cbbS, Ribulose bisphosphate carboxylase small subunit, plasmid in Cupriavidus necator

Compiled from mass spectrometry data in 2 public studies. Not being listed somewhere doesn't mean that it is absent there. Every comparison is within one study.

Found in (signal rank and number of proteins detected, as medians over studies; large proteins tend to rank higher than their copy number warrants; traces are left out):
• cultured cells [rank 65 of 3100 (2 studies, 3 to 130)]

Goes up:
• dilution rate 0.25 per h vs 0.05 per h, both fructose-limited, in Cupriavidus necator H16 cells from substrate-limited chemostats: 5.9x (n=4)

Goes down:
• 5% CO2 vs 0.05% CO2, in Cupriavidus necator H16 strain 2071 autotrophic cultures: 6.4x (n=3)